**Plasma acidic metabolites in former smokers versus never smokers in the COPDGene cohort**

This page compares plasma from former smokers in the COPDGene cohort with plasma from never-smoking controls. COPDGene studies chronic obstructive pulmonary disease in adults aged 45 to 80 with a history of heavy smoking. Metabolites were measured by the negative-ion method of a commercial untargeted platform.

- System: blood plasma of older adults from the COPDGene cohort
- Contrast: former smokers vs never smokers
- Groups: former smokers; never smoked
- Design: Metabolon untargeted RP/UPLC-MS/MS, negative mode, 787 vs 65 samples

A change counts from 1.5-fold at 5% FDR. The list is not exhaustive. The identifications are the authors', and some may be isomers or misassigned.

Of 359 compounds compared, 2 were higher and 2 lower in “former smokers” than in “never smoked”.

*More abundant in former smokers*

| molecule | fold change | same direction in | q |
| --- | --- | --- | --- |
| 3-Hydroxypyridine sulfate | 2.1× | 585/787 | 0.008 |
| 3-Methylcatechol sulfate | 1.6× | 585/787 | 0.02 |

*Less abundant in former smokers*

| molecule | fold change | same direction in | q |
| --- | --- | --- | --- |
| Eugenol sulfate | 1.8× | 559/787 | 0.005 |
| Indolepropionic acid | 1.5× | 587/787 | 0.0003 |

3-Hydroxypyridine sulfate and 3-methylcatechol sulfate, which rise with smoke exposure, are modestly higher in former smokers; both can also come from other sources such as coffee or heated foods. Former smokers in this cohort often have COPD, whereas never smokers were healthy controls, so lower indolepropionic acid may reflect disease or diet rather than past smoking alone.